Peroxisomal multifunctional enzyme type 2 (Mfe2), Drosophila melanogaster

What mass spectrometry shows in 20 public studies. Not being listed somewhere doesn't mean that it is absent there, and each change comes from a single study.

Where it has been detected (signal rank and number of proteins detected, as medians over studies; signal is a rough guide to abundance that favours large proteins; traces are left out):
- midgut  rank 100 of 1400 (3 studies, 64 to 120)
- S2R+ cells  rank 210 of 4200 (1 study)
- prepupa  rank 370 of 6900 (1 study)
- trachea  rank 130 of 700 (1 study)
- larva  rank 370 of 5100 (2 studies, 320 to 410)
- flight muscle  rank 260 of 2200 (1 study)
- testis  rank 440 of 5700 (1 study)
- whole body  rank 490 of 3100 (3 studies, 460 to 950)
- head  rank 600 of 4600 (4 studies, 440 to 1200)
- male accessory gland  rank 480 of 1500 (1 study)
- female reproductive tract  rank 880 of 1700 (1 study)
- S2 cells (Drosophila melanogaster with Cricket paralysis virus)  rank 880 of 1400 (1 study)
- S2 cells  rank 890 of 1400 (1 study)

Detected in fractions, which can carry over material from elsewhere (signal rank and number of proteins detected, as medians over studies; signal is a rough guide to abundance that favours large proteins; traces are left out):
- L2-4 cells, soluble nuclear extract  rank 180 of 3800 (1 study)
- L2-4 cells, chromatin  rank 270 of 3400 (1 study)
- S2 cells, lipid droplets  rank 340 of 4100 (1 study)
- L2-4 cells, membranes  rank 340 of 3900 (1 study)
- L2-4 cells, cytoplasm  rank 890 of 3300 (1 study)

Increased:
- heterozygous dilp1 mutation vs mtDNA mutator alone, in whole third instar Drosophila melanogaster larvae: 1.5× (n=4)

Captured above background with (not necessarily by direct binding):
- active TurboID-Rab2 Q65L vs inactive TurboID-Rab2 S20N, in streptavidin pull-downs of biotinylated proteins from flies with pan-neuronal expression of TurboID-Rab2: 2.2× (n=4)

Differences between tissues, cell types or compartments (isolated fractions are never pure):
- jump muscle vs flight muscle, in Drosophila melanogaster: 1.8× lower (n=2)